Alpha-2-HS-glycoprotein (Ahsg), Rattus norvegicus

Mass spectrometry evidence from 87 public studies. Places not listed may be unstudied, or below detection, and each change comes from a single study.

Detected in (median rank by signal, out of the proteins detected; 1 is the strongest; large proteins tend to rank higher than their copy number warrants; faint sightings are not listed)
• cochlea [no. 12 of 2000 (1 study)]
• blood serum [no. 10 of 660 (2 studies, 3 to 18)]
• urine [no. 18 of 1900 (1 study)]
• blood plasma [no. 12 of 230 (3 studies, 8 to 12)]
• periodontal ligament [no. 14 of 190 (1 study)]
• right atrium [no. 90 of 5700 (1 study)]
• left atrium [no. 100 of 5600 (1 study)]
• blood [no. 80 of 1400 (1 study)]
• skin [no. 62 of 780 (1 study)]
• trigeminal ganglion [no. 190 of 4800 (1 study)]
• ovary [no. 140 of 2400 (1 study)]
• lung [no. 220 of 5100 (3 studies, 89 to 330)]
• left ventricle [no. 240 of 5400 (1 study)]
• heart ventricle [no. 170 of 2100 (1 study)]
• submandibular gland [no. 250 of 4700 (1 study)]
• right ventricle [no. 210 of 3200 (2 studies, 190 to 240)]
• thymus [no. 240 of 3800 (1 study)]
• cerebrospinal fluid [no. 110 of 730 (2 studies, 45 to 170)]
• bronchoalveolar lavage fluid [no. 96 of 470 (1 study)]
• heart left ventricle [no. 310 of 3300 (5 studies, 78 to 760)]
• heart [no. 290 of 2100 (13 studies, middle half 220 to 390)]
• testis [no. 370 of 3000 (4 studies, 160 to 1100)]
• cerebellum molecular layer [no. 520 of 5100 (1 study)]
• spleen [no. 380 of 2600 (1 study)]
• cerebellar white matter [no. 580 of 4900 (1 study)]
• muscle [no. 320 of 1400 (1 study)]
• colon [no. 400 of 1800 (1 study)]
• liver [no. 590 of 3300 (13 studies, middle half 460 to 1100)]
• kidney [no. 660 of 4000 (6 studies, 460 to 4000)]
• plantaris muscle [no. 360 of 1100 (1 study)]
• skeletal muscle [no. 560 of 2600 (2 studies, 440 to 690)]
• prostate [no. 700 of 3900 (1 study)]
• neurointermediate lobe of pituitary [no. 990 of 7400 (2 studies, 980 to 990)]
• primitive heart tube [no. 1100 of 7100 (1 study)]
• lateral septum [no. 790 of 3800 (1 study)]
• heart primordium [no. 1100 of 7200 (1 study)]
• liver microtissues [no. 400 of 880 (1 study)]
• visual cortex [no. 640 of 1900 (1 study)]
• biotube graft [no. 630 of 1600 (1 study)]
• tibialis anterior muscle [no. 410 of 640 (1 study)]
• spinal cord [no. 1300 of 5500 (4 studies, 660 to 2800)]
• brain [no. 1000 of 3000 (8 studies, middle half 810 to 1600)]
• primary hepatocytes [no. 980 of 2200 (1 study)]
• nucleus accumbens [no. 1900 of 5900 (2 studies, 1700 to 2000)]
• medial amygdala [no. 1700 of 4500 (1 study)]
• frontal cortex [no. 2100 of 5800 (2 studies, 1600 to 2500)]
• hippocampus [no. 2100 of 4800 (7 studies, 910 to 5500)]
• medial prefrontal cortex [no. 2100 of 4500 (1 study)]
• glomerulus [no. 2500 of 6200 (1 study)]
• kidney tubules [no. 2500 of 5900 (1 study)]
• cardiomyocytes [no. 2900 of 5500 (1 study)]

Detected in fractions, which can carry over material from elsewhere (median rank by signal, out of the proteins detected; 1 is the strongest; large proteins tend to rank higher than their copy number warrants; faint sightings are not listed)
• primary hepatocytes, culture medium [no. 10 of 720 (1 study)]
• blood plasma, depleted of abundant proteins [no. 12 of 270 (3 studies, 8 to 19)]
• urine, extracellular vesicles [no. 18 of 410 (1 study)]
• liver, microsomes [no. 310 of 5400 (1 study)]
• outer renal cortex, depleted of abundant proteins [no. 310 of 1500 (1 study)]
• juxtamedullary renal cortex, depleted of abundant proteins [no. 310 of 1500 (1 study)]
• right ventricle, mitochondria [no. 580 of 2500 (1 study)]

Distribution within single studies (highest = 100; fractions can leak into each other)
• right atrium 100, left atrium 100, left ventricle 53, right ventricle 49
• heart 100, lung 51, testis 39, liver 36, down to brain 4
• lung 100, kidney 49, skeletal muscle 49, testis 26
• testis 100, liver 98, kidney 96, brain 28

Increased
• hearts of young Sprague-Dawley rats, males and females pooled; doxorubicin vs saline: 1.8-fold (n=6)
• left ventricular myocardium of adult male Sprague-Dawley rats; 4 h after 13.5 min ischemia-reperfusion vs early time point, without preconditioning: 2.3-fold (n=8)
• lung tissue of rats; 3 h after oleic acid vs before treatment: 4.1-fold (n=3)
• lung tissue of rats; 6 h after oleic acid vs before treatment: 3.3-fold (n=3)
• spinal cord of adult Sprague-Dawley rats; cryoapplication spinal cord injury site vs intact (15 h): 6.4-fold (n=2)

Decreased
• blood plasma of adult Sprague Dawley rats depleted of abundant proteins, collected at postnatal day 145; neonatal estradiol benzoate only vs control, at postnatal day 145: 1.5-fold (n=4)
• blood serum of adult rats; Walker 256 tumour-bearing vs healthy control, both sedentary: 1.6-fold (n=5)

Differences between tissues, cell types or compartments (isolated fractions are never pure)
• Rattus norvegicus; brain vs liver: 3.6-fold lower (n=3)
• femoral bone tissue of rats; defect callus with scaffold vs contralateral bone, non-diabetic rats, 21 days: 2.9-fold lower (n=4)
• heart tissue of rats; left atrium vs left ventricle: 1.8-fold higher (n=3)
• Rattus norvegicus; liver vs brain: 9.3-fold higher (n=8, technical repeats)
• Rattus norvegicus; lung vs kidney: 1.9-fold higher (n=4)
• Rattus norvegicus; skeletal muscle vs liver, both fresh frozen: 1.7-fold lower (n=4)
• heart tissue of rats; right atrium vs right ventricle: 2.1-fold higher (n=3)
• Rattus norvegicus; skeletal muscle vs heart: 3.4-fold lower (n=8, technical repeats)
• Rattus norvegicus; testis vs kidney: 1.8-fold lower (n=4)